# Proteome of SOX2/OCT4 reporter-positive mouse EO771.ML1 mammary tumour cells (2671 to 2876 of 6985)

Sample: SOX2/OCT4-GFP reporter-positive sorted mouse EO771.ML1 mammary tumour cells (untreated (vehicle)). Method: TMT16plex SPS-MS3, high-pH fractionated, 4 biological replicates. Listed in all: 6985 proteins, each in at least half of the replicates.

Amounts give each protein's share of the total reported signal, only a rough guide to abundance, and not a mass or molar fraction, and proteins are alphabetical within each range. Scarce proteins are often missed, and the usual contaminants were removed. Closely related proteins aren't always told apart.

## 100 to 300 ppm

| symbol | description |
| --- | --- |
| Abhd16a | Phosphatidylserine lipase ABHD16A |
| Abr | Active breakpoint cluster region-related protein |
| Acap1 | Arf-GAP with coiled-coil, ANK repeat and PH domain-containing protein 1 |
| Acsf2 | Medium-chain acyl-CoA ligase ACSF2, mitochondrial |
| Ada | Adenosine deaminase |
| Add1 | Adducin 1 (Alpha) |
| Adh5 | Alcohol dehydrogenase class-3 |
| Aldh16a1 | Aldehyde dehydrogenase family 16 member A1 |
| Alg8 | Alpha-1,3-glucosyltransferase |
| Arid4a | AT-rich interactive domain-containing protein 4A |
| Armc8 | Armadillo repeat containing 8, isoform CRA_b |
| Bmp1 | Bone morphogenetic protein 1 |
| Brd7 | Bromodomain-containing protein 7 |
| Camkk1 | Calcium/calmodulin-dependent protein kinase kinase 1 |
| Cbx1 | Chromobox protein homolog 1 |
| Ccdc186 | Coiled-coil domain-containing protein 186 |
| Ccnl1 | Cyclin-L1 |
| Cdk17 | Cyclin-dependent kinase 17 |
| Cert1 | Ceramide transfer protein |
| Chek2 | Serine/threonine-protein kinase Chk2 |
| Chmp7 | Charged multivesicular body protein 7 |
| Clns1a | Chloride channel, nucleotide-sensitive, 1A |
| Cnp | 2',3'-cyclic-nucleotide 3'-phosphodiesterase |
| Cog5 | Conserved oligomeric Golgi complex subunit 5 |
| Cog6 | Conserved oligomeric Golgi complex subunit 6 |
| Col5a1 | Collagen, type V, alpha 1 |
| Coro7 | Coronin-7 |
| Cr1l | Complement component receptor 1-like protein |
| Dhx58 | ATP-dependent RNA helicase DHX58 |
| Dimt1 | Dimethyladenosine transferase |
| Dock5 | Dedicator of cytokinesis protein 5 |
| Egln1 | Egl nine homolog 1 |
| Epn2 | Epsin-2 |
| Ewsr1 | RNA-binding protein EWS |
| Fam136a | Protein FAM136A |
| Gadd45gip1 | Large ribosomal subunit protein mL64 |
| Gatad2b | Transcriptional repressor p66-beta |
| Gatm | Glycine amidinotransferase, mitochondrial |
| Golga5 | Golgin subfamily A member 5 |
| Gpc1 | Glypican-1 |
| Haus6 | HAUS augmin-like complex, subunit 6 |
| Hdgfl2 | Hepatoma-derived growth factor-related protein 2 |
| Hectd3 | E3 ubiquitin-protein ligase HECTD3 |
| Hexim1 | Protein HEXIM1 |
| Impa2 | Inositol-1-monophosphatase |
| Ints12 | Integrator complex subunit 12 |
| Ip6k1 | Kinase |
| Jmjd6 | Phosphatidylserine receptor transcript variant 2 |
| Kbtbd2 | Kelch repeat and BTB domain-containing protein 2 |
| Kif16b | Kinesin-like protein KIF16B |
| Kif1c | Kinesin-like protein KIF1C |
| Lars1 | Leucine--tRNA ligase, cytoplasmic |
| Lclat1 | Lclat1 protein |
| Leng8 | Leukocyte receptor cluster (LRC) member 8, isoform CRA_a |
| LRWD1 | Leucine-rich repeat and WD repeat-containing protein 1 |
| Mcts1 | Malignant T-cell-amplified sequence 1 |
| Med16 | Mediator of RNA polymerase II transcription subunit 16 |
| Mib1 | Mib1 protein |
| Mki67 | Proliferation marker protein Ki-67 |
| Mrpl11 | Large ribosomal subunit protein uL11m |
| Mrpl46 | Large ribosomal subunit protein mL46 |
| Mrps6 | Small ribosomal subunit protein bS6m |
| Mtmr1 | Phosphatidylinositol-3-phosphate phosphatase MTMR1 |
| Mto1 | 5-taurinomethyluridine-[tRNA] synthase subunit MTO1, mitochondrial |
| Ndufa10 | NADH dehydrogenase [ubiquinone] 1 alpha subcomplex subunit 10, mitochondrial |
| Ndufa13 | NADH dehydrogenase [ubiquinone] 1 alpha subcomplex subunit 13 |
| Ndufv2 | NADH dehydrogenase [ubiquinone] flavoprotein 2, mitochondrial |
| Npepl1 | Probable aminopeptidase NPEPL1 |
| Nptn | Neuroplastin |
| Pabpn1 | Polyadenylate-binding protein 2 |
| Papss1 | Bifunctional 3'-phosphoadenosine 5'-phosphosulfate synthase 1 |
| Parp4 | Protein mono-ADP-ribosyltransferase PARP4 |
| Pdgfrb | Platelet-derived growth factor receptor beta |
| Pdlim7 | PDZ and LIM domain protein 7 |
| Phc2 | Polyhomeotic-like protein 2 |
| Pin1 | Peptidyl-prolyl cis-trans isomerase |
| Ppih | Peptidyl-prolyl cis-trans isomerase |
| Ppil4 | Peptidyl-prolyl cis-trans isomerase |
| Ppm1b | Ppm1b protein |
| Psmg2 | Proteasome assembly chaperone 2 |
| Rasa3 | Ras GTPase-activating protein 3 |
| Rhot2 | Mitochondrial Rho GTPase 2 |
| Ripk1 | Receptor-interacting serine/threonine-protein kinase 1 |
| Rmc1 | Regulator of MON1-CCZ1 complex |
| Rnaseh2a | Ribonuclease H2 subunit A |
| Scd2 | Stearoyl-CoA desaturase 2 |
| Sec14l1 | SEC14-like protein 1 |
| Sema3a | Semaphorin-3A |
| Setx | Probable helicase senataxin |
| Sh3glb1 | Endophilin-B1 |
| Smarcd2 | SWI/SNF-related matrix-associated actin-dependent regulator of chromatin subfamily D member 2 |
| Snrpa1 | U2 small nuclear ribonucleoprotein A' |
| Snx3 | PX domain-containing protein |
| Sod2 | Superoxide dismutase [Mn], mitochondrial |
| Sri | Sorcin |
| Stat5b | Signal transducer and activator of transcription 5B |
| Stim2 | Stromal interaction molecule 2 |
| Stk4 | Serine/threonine-protein kinase 4 |
| Sumo2 | Small ubiquitin-related modifier 2 |
| Synrg | Synergin gamma |
| Tamm41 | Phosphatidate cytidylyltransferase, mitochondrial |
| Tecpr1 | Tectonin beta-propeller repeat-containing protein 1 |
| Thyn1 | Thymocyte nuclear protein 1 |
| Tmed2 | GOLD domain-containing protein |
| Tmem209 | Transmembrane protein 209 |
| Tmx4 | Thioredoxin-related transmembrane protein 4 |
| Traf2 | TNF receptor-associated factor 2 |
| Tram1 | Translocating chain-associated membrane protein 1 |
| Trip6 | Thyroid receptor-interacting protein 6 |
| Tuba4a | Tubulin alpha chain |
| Tubg1 | Tubulin gamma-1 chain |
| Vps16 | Vacuolar protein sorting-associated protein 16 homolog |
| Vps33b | Uncharacterized protein |
| Vps37b | Vacuolar protein sorting-associated protein 37B |
| Vps50 | Syndetin |
| Zc3h4 | Zinc finger CCCH domain-containing protein 4 |
| Zranb2 | Zinc finger Ran-binding domain-containing protein 2 |

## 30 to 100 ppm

| gene | name |
| --- | --- |
| Acat2 | Acetyl-CoA acetyltransferase, cytosolic |
| Ahsa2 | Activator of 90 kDa heat shock protein ATPase homolog 2 |
| Aida | Axin interactor, dorsalization-associated protein |
| Ak1 | Adenylate kinase isoenzyme 1 |
| Akap8l | Uncharacterized protein |
| Ank2 | Ankyrin-2 |
| Ano6 | Anoctamin-6 |
| Atg2b | Autophagy-related protein 2 homolog B |
| Atp7a | Copper-transporting ATPase 1 |
| Aurka | Aurora kinase A |
| BC031181 | UPF0729 protein C18orf32 homolog |
| Bckdha | 2-oxoisovalerate dehydrogenase subunit alpha |
| Becn1 | Beclin-1 |
| Cactin | Splicing factor Cactin |
| Cavin3 | Caveolae-associated protein 3 |
| Ccnt1 | Cyclin-T1 |
| Cep192 | Centrosomal protein 192 |
| Clptm1 | Putative lipid scramblase CLPTM1 |
| Commd4 | COMM domain-containing protein 4 |
| Cops6 | COP9 (Constitutive photomorphogenic) homolog, subunit 6 (Arabidopsis thaliana), isoform CRA_b |
| Cops7b | COP9 signalosome complex subunit 7b |
| Cpsf4 | Cleavage and polyadenylation-specificity factor subunit 4 |
| Ddah1 | N(G),N(G)-dimethylarginine dimethylaminohydrolase 1 |
| Dnajb12 | DnaJ homolog subfamily B member 12 |
| Dph1 | 2-(3-amino-3-carboxypropyl)histidine synthase subunit 1 |
| Eif2b5 | Translation initiation factor eIF2B subunit epsilon |
| Epb41l5 | Band 4.1-like protein 5 |
| Exoc6b | Exocyst complex component 6B |
| Fam111a | Serine protease FAM111A |
| Fcsk | L-fucose kinase |
| Fkbp2 | Peptidyl-prolyl cis-trans isomerase FKBP2 |
| Foxk2 | Forkhead box protein K2 |
| Galk2 | Uncharacterized protein |
| Gar1 | H/ACA ribonucleoprotein complex subunit |
| Gnb2 | Guanine nucleotide-binding protein G(I)/G(S)/G(T) subunit beta-2 |
| Gnl3l | Guanine nucleotide-binding protein-like 3-like protein |
| Grb2 | Growth factor receptor bound protein 2, isoform CRA_b |
| Hebp1 | Heme-binding protein 1 |
| Hs1bp3 | HCLS1-binding protein 3 |
| Iap | IgE-binding protein |
| Il6st | Interleukin-6 receptor subunit beta |
| Isg20 | Exonuclease domain-containing protein |
| Kras | GTPase KRas |
| Kri1 | Protein KRI1 homolog |
| L2hgdh | L-2-hydroxyglutarate dehydrogenase, mitochondrial |
| Lsm12 | Protein LSM12 |
| Mettl13 | eEF1A lysine and N-terminal methyltransferase |
| Mob1b | MOB kinase activator 1B |
| Mpi | Mannose-6-phosphate isomerase |
| Mrpl21 | Large ribosomal subunit protein bL21m |
| Mrps23 | Small ribosomal subunit protein mS23 |
| Mtx2 | Metaxin-2 |
| Ncdn | Neurochondrin |
| Ndufs4 | NADH dehydrogenase [ubiquinone] iron-sulfur protein 4, mitochondrial |
| Nek9 | MKIAA1995 protein |
| Nenf | Neudesin |
| Nfic | Nuclear factor 1 |
| Noc3l | Nucleolar complex protein 3 homolog |
| Nol6 | Nucleolar protein 6 |
| Orc3 | Origin recognition complex subunit 3 |
| Pak4 | Serine/threonine-protein kinase PAK 4 |
| Paxip1 | PAX-interacting protein 1 |
| Pip4k2c | Phosphatidylinositol 5-phosphate 4-kinase type-2 gamma |
| Ppp2r5a | Serine/threonine-protein phosphatase 2A 56 kDa regulatory subunit alpha isoform |
| Prune1 | Exopolyphosphatase PRUNE1 |
| Pyhin1 | Pyrin and HIN domain-containing protein 1 |
| Rab21 | Ras-related protein Rab-21 |
| Ralgapa1 | Ral GTPase-activating protein subunit alpha-1 |
| Rap1a | Rap1A-retro2 |
| Rars2 | Probable arginine--tRNA ligase, mitochondrial |
| Rbm12b2 | C430048L16Rik protein |
| Ric8a | Chaperone Ric-8A |
| S100a13 | S100 calcium binding protein A13 |
| Sf3b4 | Splicing factor 3B subunit 4 |
| Slc25a22 | Mitochondrial glutamate carrier 1 |
| Smg8 | Nonsense-mediated mRNA decay factor SMG8 |
| Srbd1 | S1 RNA-binding domain-containing protein 1 |
| Ssr4 | Uncharacterized protein |
| Strbp | Spermatid perinuclear RNA-binding protein |
| Tbrg4 | FAST kinase domain-containing protein 4 |
| Tle3 | Transducin-like enhancer protein 3 |
| Tm9sf4 | Transmembrane 9 superfamily member 4 |
| Tsen34 | tRNA-splicing endonuclease subunit Sen34 |
| Tsg101 | Tumor susceptibility gene 101 protein |
| Ubxn1 | UBX domain-containing protein 1 |
| Wbp4 | WW domain-binding protein 4 |
| Wls | Protein wntless homolog |
| Yap1 | Transcriptional coactivator YAP1 |
| Znf462 | Zinc finger protein 462 |